== APZ42_015341 – Proteasome subunit alpha type in Daphnia magna [A0A162PED7] ==

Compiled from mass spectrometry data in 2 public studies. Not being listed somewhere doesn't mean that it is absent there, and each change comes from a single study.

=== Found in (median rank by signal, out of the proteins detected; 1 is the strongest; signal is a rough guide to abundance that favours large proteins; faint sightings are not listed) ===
  gut — #480 of 5000 (1 study)
  whole body — #570 of 4400 (1 study)
  whole organism — #730 of 2300 (1 study)